Title: PHD finger protein 6 (Phf6), Rattus norvegicus

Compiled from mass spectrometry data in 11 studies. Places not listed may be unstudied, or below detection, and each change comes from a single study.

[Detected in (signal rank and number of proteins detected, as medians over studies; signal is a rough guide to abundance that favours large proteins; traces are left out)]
* thymus: no. 1000 of 3800 (1 study)
* R28 cells: no. 1500 of 4200 (1 study)
* heart primordium: no. 2000 of 7200 (1 study)
* INS-1E cells: no. 3800 of 10000 (1 study)
* primitive heart tube: no. 3200 of 7100 (1 study)
* astrocytes: no. 2500 of 3700 (1 study)
* neurointermediate lobe of pituitary: no. 3600 of 7400 (2 studies, 2900 to 4400)
* cortical neurons: no. 2900 of 4700 (1 study)
* bone marrow mesenchymal stromal cells: no. 4900 of 7300 (1 study)

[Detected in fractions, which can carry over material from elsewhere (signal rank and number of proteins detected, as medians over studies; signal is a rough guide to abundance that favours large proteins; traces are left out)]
* INS-1E cells, membranes: no. 1800 of 9300 (1 study)

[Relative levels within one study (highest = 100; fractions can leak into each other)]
* fractions of INS-1E cells: membranes 100, whole 34, nucleus 17, cytoplasm 8

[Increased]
* colonic epithelial cells isolated from male Wistar Munich rats | bile acid diet (1% w/w, 10 days) vs control diet | 1.3× (n=5)
* membrane-enriched fraction of rat L6 myoblast cell line differentiated into myotubes | 1 day of differentiation vs undifferentiated myoblasts | 1.7× (n=3)
* membrane-enriched fraction of rat L6 myoblast cell line differentiated into myotubes | 3 days of differentiation vs undifferentiated myoblasts | 2.1× (n=3)
* membrane-enriched fraction of rat L6 myoblast cell line differentiated into myotubes | 7-day myotubes vs undifferentiated myoblasts | 2.2× (n=3)

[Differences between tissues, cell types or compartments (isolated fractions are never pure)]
* Rattus norvegicus INS-1E cells | cytoplasm vs total lysate | 5.7× lower (n=3)
* Rattus norvegicus INS-1E cells | membrane fraction vs total lysate | 2.3× higher (n=3)
* Rattus norvegicus INS-1E cells | nucleus vs total lysate | 2.1× lower (n=3)